Slc35b4 (Nucleotide sugar transporter SLC35B4), Mus musculus

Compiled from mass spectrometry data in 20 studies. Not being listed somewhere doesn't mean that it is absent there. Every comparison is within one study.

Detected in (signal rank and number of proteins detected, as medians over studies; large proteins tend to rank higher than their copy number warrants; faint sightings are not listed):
* cortex  no. 2900 of 6700 (1 study)
* pancreatic islets  no. 3600 of 8500 (2 studies)
* gonadal white adipocytes  no. 3900 of 7600 (1 study)
* hypothalamus  no. 4000 of 7100 (2 studies, 3100 to 4900)
* brain  no. 4300 of 7900 (2 studies, 3800 to 4800)
* lung  no. 4700 of 8800 (2 studies, 4400 to 5000)
* kidney  no. 4900 of 7700 (4 studies, 3900 to 5200)
* spleen  no. 5300 of 8400 (2 studies, 4900 to 5700)
* embryonic fibroblasts  no. 5300 of 7900 (2 studies, 4600 to 6000)

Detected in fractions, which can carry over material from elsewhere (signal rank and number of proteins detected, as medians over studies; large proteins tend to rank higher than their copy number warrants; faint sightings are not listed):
* bone marrow, membranes  no. 2400 of 8500 (1 study)

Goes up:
* splenic follicular B cells from mice, sorted and activated in culture with anti-IgM and IL-4 for 24 h; Myc knockout vs control: 2x (n=3)
* visceral white adipose tissue of adult male C57BL/6 mice; high-fat diet in low responders vs control diet: 2.4x (n=6)

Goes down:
* B cells purified from lymph nodes of adult C57BL/6 mice; anti-IgM + anti-CD40 + IL-4 (40 h) vs naive: 2.4x (n=3)
* CD8+ T cells from wild-type mice; CD3/CD28 stimulation for 48 h vs not stimulated, Foxk1 knockout: quantified only in KO unstimulated (n=4)
* kidney of C57BL/6J mice; 4 weeks vs 1 week of age: 1.5x (n=10)

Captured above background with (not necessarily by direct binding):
* biotinylated proteins captured from hippocampal CA1 of mice; PSD95-TurboID in stratum oriens vs control TurboID: 2.3x (n=4)